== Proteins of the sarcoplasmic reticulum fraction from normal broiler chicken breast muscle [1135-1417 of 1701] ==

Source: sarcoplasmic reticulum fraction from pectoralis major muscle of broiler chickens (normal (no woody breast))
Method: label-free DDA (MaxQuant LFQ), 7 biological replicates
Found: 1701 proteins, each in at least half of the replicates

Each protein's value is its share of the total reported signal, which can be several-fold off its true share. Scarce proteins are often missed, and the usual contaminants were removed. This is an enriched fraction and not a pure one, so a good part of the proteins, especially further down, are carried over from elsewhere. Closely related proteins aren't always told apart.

rank	gene	accession	protein	abundance (ppm)	found_in
1135	MGEA5	F1NU68	Protein O-GlcNAcase	24	7/7
1136	PCCB	A0A1D5P592	Propionyl-CoA carboxylase subunit beta	24	7/7
1137	CCDC134	E1BVM7	Coiled-coil domain containing 134	24	7/7
1138	HINT1	A0A3Q2UBJ7	HIT domain-containing protein	24	7/7
1139	P4HA1	P16924	Prolyl 4-hydroxylase subunit alpha-1	24	7/7
1140	KCTD12	A0A1D5P9P4	Potassium channel tetramerization domain containing 12	24	7/7
1141	EIF3E	Q5ZLA5	Eukaryotic translation initiation factor 3 subunit E	24	7/7
1142	TUBA3E	P09645	Tubulin alpha-8 chain	24	7/7
1143	PABPC1	A0A1D5NYB2	Polyadenylate-binding protein	24	7/7
1144	SEC23IP	F1NXD7	SEC23 interacting protein	24	7/7
1145	PODXL	O57604	Podocalyxin	24	6/7
1146	DNAJB11	A0A1L1RR91	J domain-containing protein	24	7/7
1147	KLHL36	F1NGH6	Kelch like family member 36	24	7/7
1148	COQ7	A0A1D5NTT1	5-demethoxyubiquinone hydroxylase, mitochondrial	24	7/7
1149	PROSC	E1C516	Pyridoxal phosphate homeostasis protein	24	7/7
1150	CACYBP	E1BQN9	Calcyclin binding protein	23	7/7
1151	PTPA	Q5ZM56	Serine/threonine-protein phosphatase 2A activator	23	7/7
1152	SCIN	Q5ZIV9	Scinderin	23	7/7
1153	CARS1	Q5F408	Cysteine--tRNA ligase, cytoplasmic	23	7/7
1154	RP11-529K1.3	Q5ZMC1	RNA helicase	23	7/7
1155	SH3BGRL3	A0A1L1RWM3	SH3 domain-binding glutamic acid-rich-like protein	23	7/7
1156	ABCB8	A0A1D5P356	ATP binding cassette subfamily B member 8	23	7/7
1157	PSMF1	Q5ZJL3	Uncharacterized protein	23	7/7
1158	SEPTIN9	Q5F3T2	Septin-type G domain-containing protein	23	7/7
1159	A0A3Q3AWE6	A0A3Q3AWE6	Uncharacterized protein	23	7/7
1160	RER1	Q5ZHM5	Protein RER1	23	6/7
1161	SRSF1	Q5ZML3	Serine/arginine-rich splicing factor 1	23	7/7
1162	SLC25A5	A0A1D5PCU1	Solute carrier family 25 member 5	23	7/7
1163	RAB35	Q5F4C5	Uncharacterized protein	23	7/7
1164	SMDT1	F1NJF9	Single-pass membrane protein with aspartate rich tail 1	23	7/7
1165	DDX39B	Q5ZHZ0	Spliceosome RNA helicase DDX39B	23	7/7
1166	MCCC1	F1NYK3	Uncharacterized protein	23	7/7
1167	SNX32	Q5ZK22	Sorting nexin	23	7/7
1168	PPP1R7	A0A1D5P8C5	LRRcap domain-containing protein	23	6/7
1169	RPL10	Q08200	Large ribosomal subunit protein uL16	23	7/7
1170	SH3GLB1	Q5ZIR1	Endophilin-B1	23	7/7
1171	SCAMP2	F1NV32	Secretory carrier-associated membrane protein	22	7/7
1172	KPNA3	F1NV68	Importin subunit alpha	22	7/7
1173	PTGES3	Q90955	Prostaglandin E synthase 3	22	7/7
1174	ADRM1	Q98SH3	Proteasomal ubiquitin receptor ADRM1	22	7/7
1175	TCEB1	Q5ZJT7	Skp1_POZ domain-containing protein	22	7/7
1176	CMPK	Q5ZKE7	UMP-CMP kinase	22	7/7
1177	MEAK7	Q5ZJX5	MTOR-associated protein MEAK7	22	7/7
1178	H2B-VIII/H2B-V/H2B-I/…	Q9PSW9	Histone H2B 8	22	7/7
1179	PLA2G4A	P49147	Cytosolic phospholipase A2	22	7/7
1180	MAPK3	A0A3Q3ALB3	Mitogen-activated protein kinase	22	7/7
1181	F1NLW3	F1NLW3	Translocase of outer mitochondrial membrane 22	22	6/7
1182	BTF3	H9L166	Transcription factor BTF3	22	7/7
1183	TPP1	A0A1D5P1E1	Tripeptidyl peptidase 1	22	7/7
1184	APRT	A0A1D5NUK5	Pribosyltran domain-containing protein	22	7/7
1185	ACLY	A0A1D5PSE5	ATP-citrate synthase	22	6/7
1186	PIGT	F1P2G6	Phosphatidylinositol glycan anchor biosynthesis class T	22	7/7
1187	P32882	P32882	Tubulin beta-2 chain	22	6/7
1188	YME1L1	Q5ZIG8	AAA domain-containing protein	22	6/7
1189	RAB8A	Q5F470	Ras-related protein Rab-8A	22	7/7
1190	CMYA5	R4GIV3	Uncharacterized protein	22	7/7
1191	CAPZA1	P13127	F-actin-capping protein subunit alpha-1	21	6/7
1192	LOC429249	A0A1D5P6F4	Uncharacterized protein	21	7/7
1193	ARHGAP17	A0A3Q2U8F1	Rho GTPase activating protein 17	21	7/7
1194	RPS10	E1C4N0	S10_plectin domain-containing protein	21	7/7
1195	ARCN1	Q5ZL57	Coatomer subunit delta	21	7/7
1196	TUBA4A	P09644	Tubulin alpha-5 chain	21	6/7
1197	GDE1	A0A1D5PNJ4	Glycerophosphodiester phosphodiesterase 1	21	7/7
1198	MB	P02197	Myoglobin	21	7/7
1199	CHMP2A	Q5ZHN1	Charged multivesicular body protein 2a	21	7/7
1200	KDSR	Q5ZKZ6	Uncharacterized protein	21	7/7
1201	SEC11C	A0A1D5PRA3	Signal peptidase complex catalytic subunit SEC11	21	7/7
1202	SLC41A3	A0A1D5PG02	Solute carrier family 41 member 3	21	6/7
1203	RPS26	Q5ZM66	40S ribosomal protein S26	21	4/7
1204	NENF	F1P524	Neudesin neurotrophic factor	21	7/7
1205	PLCD1	E1C3D8	Phosphoinositide phospholipase C	21	6/7
1206	NAXD	F1P2P4	ATP-dependent (S)-NAD(P)H-hydrate dehydratase	21	7/7
1207	EIF3H	Q5ZLE6	Eukaryotic translation initiation factor 3 subunit H	21	7/7
1208	CORO6	A0A1D5P2E0	Coronin	21	7/7
1209	IST1	A0A1L1RLR2	IST1 factor associated with ESCRT-III	21	7/7
1210	YKT6	A0A1D5PH43	Uncharacterized protein	20	7/7
1211	MT-ND4	P18939	NADH-ubiquinone oxidoreductase chain 4	20	7/7
1212	MAGT1	Q5ZJ06	Dolichyl-diphosphooligosaccharide--protein glycosyltransferase subunit MAGT1	20	7/7
1213	LOC100857622	A0A3Q3B0X4	EXPERA domain-containing protein	20	5/7
1214	ERO1A	E1C0W7	Uncharacterized protein	20	7/7
1215	ALCAM	P42292	CD166 antigen	20	6/7
1216	ERLIN1	F1NJ94	PHB domain-containing protein	20	7/7
1217	ALDH6	Q9DD46	Aldehyde dehydrogenase	20	7/7
1218	AMPD3	F1NG97	AMP deaminase	20	7/7
1219	NT5C3A	Q5ZID6	Cytosolic 5'-nucleotidase 3A	20	7/7
1220	EIF3F	A0A1D5PVL4	Eukaryotic translation initiation factor 3 subunit F	20	6/7
1221	RAB21	F1NC27	RAB21, member RAS oncogene family	20	7/7
1222	Xirp1	Q91957	Xin actin-binding repeat-containing protein 1	19	6/7
1223	SEMA7A	F1NIZ9	Sema domain-containing protein	19	7/7
1224	AK2	F1NJ73	Adenylate kinase 2, mitochondrial	19	7/7
1225	SLC6A8	A0A1L1RLR0	Transporter	19	5/7
1226	PEF1	A0A1D5P4Z5	Penta-EF-hand domain containing 1	19	7/7
1227	LOC395611	A0A1D5NT70	glutathione transferase	19	7/7
1228	DYNLRB1	A0A1D5PH14	Dynein light chain roadblock	19	5/7
1229	RPL36	Q98TF6	Large ribosomal subunit protein eL36	19	7/7
1230	H2A-IX/H2AFZ/H2AZ2	P70082	Histone H2A.J	19	6/7
1231	CAB39	R4GI86	Calcium binding protein 39	19	7/7
1232	ACAT2	F1NT20	Uncharacterized protein	19	7/7
1233	MT-CO1	P18943	Cytochrome c oxidase subunit 1	19	7/7
1234	APPL1	E1C411	Adaptor protein, phosphotyrosine interacting with PH domain and leucine zipper 1	19	7/7
1235	LOC425607	A0A3Q3A8P5	Collagen beta(1-O)galactosyltransferase 1	19	7/7
1236	EIF4H	A0A1L1S0V6	RRM domain-containing protein	19	7/7
1237	MCCC2	F1P531	Methylcrotonoyl-CoA carboxylase 2	19	7/7
1238	SLC12A4	A0A1D5P2F9	Solute carrier family 12 member 4	19	7/7
1239	ASNA1	A0A3Q2UFZ9	Guided entry of tail-anchored proteins factor 3, ATPase	19	6/7
1240	LOC100857331	A0A1L1RKJ1	Uncharacterized protein	19	7/7
1241	DERL1	Q5ZMF9	Derlin	19	7/7
1242	VPS29	Q5ZIL2	Vacuolar protein sorting-associated protein 29	19	7/7
1243	CYB5B	F1NSI3	Cytochrome b5 heme-binding domain-containing protein	19	6/7
1244	PHOSPHO1	O73884	Phosphoethanolamine/phosphocholine phosphatase	19	7/7
1245	COPS8	A0A1D5P6D2	PCI domain-containing protein	19	7/7
1246	RPL22	Q98TF8	Large ribosomal subunit protein eL22	19	7/7
1247	EPHB2	P28693	Ephrin type-B receptor 2	19	6/7
1248	LYPLA2	E1BRI5	Abhydrolase_2 domain-containing protein	18	5/7
1249	GCN1	A0A3Q3B2M9	GCN1 activator of EIF2AK4	18	7/7
1250	AUH	E1BTQ9	Uncharacterized protein	18	7/7
1251	HRG	A0A1L1RKA9	Uncharacterized protein	18	6/7
1252	TTC38	A0A1D5PV36	Uncharacterized protein	18	7/7
1253	GHITM	A0A1D5PGF0	Uncharacterized protein	18	7/7
1254	NT5DC2	A0A1D5PJ03	5-nucleotidase domain containing 2	18	7/7
1255	PPT1	F1NYK1	Uncharacterized protein	18	7/7
1256	TSPAN7	F1NUH7	Tetraspanin	18	6/7
1257	GCDH	A0A1D5NYK3	Glutaryl-CoA dehydrogenase	18	6/7
1258	E1BVU4	E1BVU4	SH3 domain-binding glutamic acid-rich-like protein	18	6/7
1259	GBE1	A0A1D5PHJ9	1,4-alpha-glucan branching enzyme 1	18	6/7
1260	LOC107049937	A0A3Q2U5T6	Uncharacterized protein	18	7/7
1261	LAMTOR1	A0A3Q2TWF2	Late endosomal/lysosomal adaptor, MAPK and MTOR activator 1	18	6/7
1262	FABP3	F1NUQ3	Heart fatty acid binding protein	18	7/7
1263	PLA2R1	E1C5Y7	Uncharacterized protein	18	7/7
1264	SERPINF1	E1C7H6	SERPIN domain-containing protein	18	6/7
1265	SYNGR2	Q5ZM48	Synaptogyrin	18	6/7
1266	PLIN1	F1P088	Uncharacterized protein	18	6/7
1267	CPNE1	F1NKY6	Uncharacterized protein	18	5/7
1268	LSMEM1	E1BYQ0	Leucine rich single-pass membrane protein 1	18	7/7
1269	RPL38	E1BU66	Uncharacterized protein	18	5/7
1270	DYNLL2	F1NRI4	Dynein light chain	18	7/7
1271	CCNYL1	F1P0V0	Cyclin Y like 1	18	6/7
1272	AQP3	F1NWH5	Aquaporin 3 (Gill blood group)	18	7/7
1273	MAPK14	A0A1D5PIQ5	Mitogen-activated protein kinase	18	6/7
1274	ZMPSTE24	A0A1L1RJ89	CAAX prenyl protease	18	7/7
1275	DNAJA2	Q5ZIZ7	Uncharacterized protein	18	5/7
1276	RUVBL1	F1N8Z4	RuvB-like helicase	17	5/7
1277	EIF3M	Q5ZJ64	Eukaryotic translation initiation factor 3 subunit M	17	6/7
1278	TUBA4B	F1NW97	Tubulin alpha chain	17	5/7
1279	LONP1	A0A1D5NYJ2	Lon protease homolog, mitochondrial	17	6/7
1280	RHOGL	Q5ZMG8	Rho-related GTP-binding protein RhoG	17	6/7
1281	PEBP4	A0A3Q2UB73	Phosphatidylethanolamine binding protein 4	17	7/7
1282	NUDC	Q5ZIN1	Nuclear migration protein nudC	17	7/7
1283	MRI1	A0A1D5PN97	Methylthioribose-1-phosphate isomerase	17	6/7
1284	TTLL8	A0A1D5P4Q8	Jagunal homolog 1	17	6/7
1285	G6PC3	A0A3Q2U8J2	Glucose-6-phosphatase	17	7/7
1286	Mylk	P11799	Myosin light chain kinase, smooth muscle	17	7/7
1287	NARS	A0A1D5PBC6	AA_TRNA_LIGASE_II domain-containing protein	17	7/7
1288	MAP1LC3A	A0A1D5PFR7	Microtubule associated protein 1 light chain 3 alpha	17	7/7
1289	MAT2A	A0A3Q2U3Q5	Uncharacterized protein	17	7/7
1290	ETF1	A0A1L1RX26	Eukaryotic translation termination factor 1	17	7/7
1291	DNAJB12	A0A1D5P1X0	J domain-containing protein	17	7/7
1292	DNPEP	A0A1D5PQE1	Uncharacterized protein	17	7/7
1293	HIBCH	Q5ZJ60	3-hydroxyisobutyryl-CoA hydrolase, mitochondrial	17	7/7
1294	RAC2	Q5F337	Uncharacterized protein	17	5/7
1295	ANKFY1	F1NSB6	Ankyrin repeat and FYVE domain containing 1	17	6/7
1296	HNMT	A0A1D5NTU3	Uncharacterized protein	17	7/7
1297	PITPNA	A0A1D5PGJ1	Phosphatidylinositol transfer protein alpha	17	5/7
1298	RAD23B	A0A3Q2TZD8	RAD23 homolog B, nucleotide excision repair protein	17	7/7
1299	APOOL	Q5ZK55	MICOS complex subunit MIC27	17	7/7
1300	PKLR	F1NW43	Pyruvate kinase	16	6/7
1301	PGRMC1	Q5ZKN2	Membrane-associated progesterone receptor component 1	16	7/7
1302	PECAM1	A0A3Q2UFP4	Platelet and endothelial cell adhesion molecule 1	16	7/7
1303	LASP1	D2Z1L9	LIM and SH3 protein 1	16	7/7
1304	ACAD8	F1NNW2	Uncharacterized protein	16	7/7
1305	NCKAP1	A0A3Q2UHS2	NCK associated protein 1	16	7/7
1306	PRUNE1	A0A1D5PQG2	Prune exopolyphosphatase 1	16	7/7
1307	ADAM9	F1NSQ3	Uncharacterized protein	16	7/7
1308	MYH1A	A0A1D5PUR6	Uncharacterized protein	16	5/7
1309	DYNLT3	E1BVZ7	Uncharacterized protein	16	6/7
1310	SH3BGRL	Q5F3C9	SH3 domain-binding glutamic acid-rich-like protein	16	7/7
1311	CNP	O57389	2,3-cyclic-nucleotide 3-phosphodiesterase	16	7/7
1312	NBAS	A0A1D5PK79	Neuroblastoma amplified sequence	16	7/7
1313	MAPKAPK2	F1NCY7	MAPK activated protein kinase 2	16	5/7
1314	DAD1	O13113	Dolichyl-diphosphooligosaccharide--protein glycosyltransferase subunit DAD1	16	7/7
1315	TXNDC17	R4GMD9	Thioredoxin domain containing 17	16	7/7
1316	MOXD1	Q98ST7	DBH-like monooxygenase protein 1	16	7/7
1317	USP7	Q6U7I1	Ubiquitin carboxyl-terminal hydrolase 7	16	7/7
1318	RPS12	P84175	Small ribosomal subunit protein eS12	16	7/7
1319	RTCB	F1NYI3	tRNA-splicing ligase RtcB homolog	16	7/7
1320	LARS	E1C2I9	Leucyl-tRNA synthetase	16	6/7
1321	UTRN	A0A1D5PYE7	Utrophin	16	4/7
1322	TST	P25324	Thiosulfate sulfurtransferase	16	7/7
1323	PSMD4	R4GLK3	VWFA domain-containing protein	16	5/7
1324	DNAJC10	E1BRA6	DnaJ heat shock protein family (Hsp40) member C10	16	7/7
1325	SLC26A5	A0FKN5	Prestin	16	6/7
1326	TMX4	R4GFY2	Thioredoxin domain-containing protein	16	7/7
1327	ISOC1	F1NS88	Isochorismatase domain containing 1	16	7/7
1328	BTF3L4	Q5ZJG3	Transcription factor BTF3 homolog 4	15	4/7
1329	TMEM126A	E1C1X1	Uncharacterized protein	15	7/7
1330	CD38	A0A1L1RQU5	Uncharacterized protein	15	7/7
1331	PAFAH1B1	Q9PTR5	Lissencephaly-1 homolog	15	7/7
1332	HPCAL1	P42324	Hippocalcin-like protein 1	15	7/7
1333	FAM114A2	E1BYZ4	Family with sequence similarity 114 member A2	15	5/7
1334	CSTB	F1NHH1	Cystatin domain-containing protein	15	7/7
1335	SEC62	Q5F3A1	Translocation protein SEC62	15	7/7
1336	RPS25	F1NU56	40S ribosomal protein S25	15	6/7
1337	CSNK2A1	P21868	Casein kinase II subunit alpha	15	7/7
1338	UBE2H	Q5ZLI7	UBIQUITIN_CONJUGAT_2 domain-containing protein	15	5/7
1339	ITGB3	Q92071	Integrin beta	15	6/7
1340	SH3GL1	Q8AXV0	Endophilin-A2	15	7/7
1341	PAFAH1B2	Q5ZMS2	Platelet-activating factor acetylhydrolase IB subunit alpha2	15	7/7
1342	GPRC5B	E1BT99	G protein-coupled receptor class C group 5 member B	15	7/7
1343	HARS	A0A1D5PC90	Uncharacterized protein	15	7/7
1344	COX15	F1NMU0	Uncharacterized protein	15	6/7
1345	SUGT1	F1NAS0	Uncharacterized protein	15	7/7
1346	ASAH1	R4GH41	Uncharacterized protein	15	6/7
1347	PTP4A2	A0A1D5PVR6	Protein tyrosine phosphatase 4A2	15	7/7
1348	ATP6V1D	E1BT00	Uncharacterized protein	15	7/7
1349	BASP1	P23614	Brain acid soluble protein 1 homolog	14	7/7
1350	SHISA4	A0A1D5PJP9	Shisa family member 4	14	4/7
1351	LOC107050443	A0A3Q3A3H5	Solute carrier family 44 member 2	14	6/7
1352	AIMP2	F1NSQ1	Aminoacyl tRNA synthetase complex interacting multifunctional protein 2	14	6/7
1353	TPN	A4F5B6	TAP binding protein	14	5/7
1354	CHMP1A	F1NPS5	Uncharacterized protein	14	6/7
1355	SH3KBP1	Q5ZMQ7	Uncharacterized protein	14	7/7
1356	ECHDC2	F1NSS6	Enoyl-CoA hydratase domain containing 2	14	6/7
1357	KCNT1	Q8QFV0	Potassium channel subfamily T member 1	14	5/7
1358	SNX12	A0A1D5PK63	PX domain-containing protein	14	7/7
1359	TFAM	F1NG46	Uncharacterized protein	14	7/7
1360	PFDN5	A0A1D5NXK7	Prefoldin subunit 5	14	7/7
1361	A0A3Q2U9M3	A0A3Q2U9M3	Ig-like domain-containing protein	14	6/7
1362	CPNE3	A0A1D5P3Y8	Copine 3	14	7/7
1363	GPR89	Q5F448	Golgi pH regulator	14	7/7
1364	PIGS	F1NSL8	Phosphatidylinositol glycan anchor biosynthesis class S	14	7/7
1365	TMEM30A	Q5F362	Cell cycle control protein 50A	14	7/7
1366	APMAP	Q5ZIF1	Adipocyte plasma membrane-associated protein	13	7/7
1367	CHM	A0A3Q2UAT0	Rab proteins geranylgeranyltransferase component A	13	7/7
1368	NSF	E1BQU4	Uncharacterized protein	13	6/7
1369	LAMTOR3	Q5ZIP2	Ragulator complex protein LAMTOR3	13	5/7
1370	FAAHL	F1NQ46	Amidase domain-containing protein	13	7/7
1371	GNG5	R4GKD1	Guanine nucleotide-binding protein subunit gamma	13	7/7
1372	LRRC59	Q5F334	Leucine-rich repeat-containing protein 59	13	7/7
1373	RP2	Q5ZHN4	Protein XRP2	13	7/7
1374	ATAD3B	A0A1D5PVA4	ATPase family AAA domain containing 3A	13	7/7
1375	SCFD1	F1NH65	Uncharacterized protein	13	6/7
1376	QARS	A0A1D5PUZ2	Uncharacterized protein	13	7/7
1377	SNX1	A0A1L1S0C5	Sorting nexin 1	13	6/7
1378	MFAP5	A0A3Q2UBC3	Microfibril associated protein 5	13	5/7
1379	GCAT	F1NBE3	Glycine C-acetyltransferase	13	7/7
1380	DHTKD1	F1NQC6	Dehydrogenase E1 and transketolase domain containing 1	13	6/7
1381	HBS1L	E1BW59	HBS1 like translational GTPase	13	7/7
1382	MYH15	P29616	Myosin heavy chain, cardiac muscle isoform	13	6/7
1383	PIP4K2B	A0A1D5PV96	Phosphatidylinositol-5-phosphate 4-kinase type 2 beta	13	7/7
1384	DMA	A5HUL6	MHC class II M alpha chain	13	6/7
1385	EEA1	A0A3Q3AUG2	Early endosome antigen 1	13	7/7
1386	HDGF	A0A1D5PAE4	Heparin binding growth factor	13	7/7
1387	PFDN2	R4GME1	Prefoldin subunit 2	13	5/7
1388	SLIRP	A0A1D5NYU5	SRA stem-loop interacting RNA binding protein	12	7/7
1389	XPO7	Q5ZLT0	Exportin-7	12	6/7
1390	EIF4G1	A0A3Q3AA34	Eukaryotic translation initiation factor 4 gamma 1	12	7/7
1391	YBX1	Q06066	Y-box-binding protein 1	12	7/7
1392	STRAP	Q5ZL33	Serine-threonine kinase receptor-associated protein	12	7/7
1393	SMTNL2	A0A1D5PRI5	Smoothelin like 2	12	7/7
1394	ESYT2	F1NW17	Extended synaptotagmin 2	12	7/7
1395	HAGH	Q5ZI23	Hydroxyacylglutathione hydrolase, mitochondrial	12	7/7
1396	SERBP1	F1NYE5	HABP4_PAI-RBP1 domain-containing protein	12	7/7
1397	DCX	Q98SS5	Doublecortin	12	6/7
1398	ADD3	F1NEA1	Aldolase_II domain-containing protein	12	5/7
1399	ANO1	A0A3Q2UEW4	Anoctamin	12	7/7
1400	MAP3K20	A0A3Q2U5P7	Protein kinase domain-containing protein	12	6/7
1401	LOC107051177	A0A3Q2U7I7	RuvB-like helicase	12	7/7
1402	YBX3	A0A1D5NWH9	CSD_1 domain-containing protein	12	5/7
1403	EHD4	F1NV47	EH domain containing 4	12	7/7
1404	PFKFB4	Q91348	6-phosphofructo-2-kinase/fructose-2,6-bisphosphatase	12	6/7
1405	APOC3	A0A1D5PK48	Uncharacterized protein	12	7/7
1406	SNF8	E1BZH7	Vacuolar-sorting protein SNF8	12	7/7
1407	RPS23	F1NDC2	Ribosomal protein S23	12	7/7
1408	TM9SF3	A0A3Q2U3C3	Transmembrane 9 superfamily member	12	7/7
1409	ALPL	Q92058	Alkaline phosphatase, tissue-nonspecific isozyme	12	7/7
1410	IQGAP2	A0A3Q2UGG0	Uncharacterized protein	12	6/7
1411	PIGK	F1NI41	GPI-anchor transamidase	12	6/7
1412	VTN	E1C7A7	SMB domain-containing protein	12	7/7
1413	TNC	P10039	Tenascin	12	4/7
1414	SEC24C	E1BUD8	Uncharacterized protein	12	6/7
1415	COL28A1	A0A3Q2TS05	Collagen type XXVIII alpha 1 chain	12	6/7
1416	ASS1	E1BR38	Argininosuccinate synthase	12	6/7
1417	HNRNPA3	A0A1D5PXH1	Heterogeneous nuclear ribonucleoprotein A3	12	7/7